**Equus caballus Small nuclear ribonucleoprotein polypeptide B2 (SNRPB2)**

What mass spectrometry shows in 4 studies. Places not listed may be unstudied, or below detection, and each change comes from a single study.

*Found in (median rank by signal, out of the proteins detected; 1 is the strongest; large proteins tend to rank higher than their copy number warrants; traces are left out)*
* myofibroblasts — no. 1500 of 3200 (1 study)
* articular cartilage — no. 1800 of 3000 (1 study)
* superficial digital flexor tendon — no. 3000 of 4600 (1 study)
* right atrium — no. 3300 of 4800 (1 study)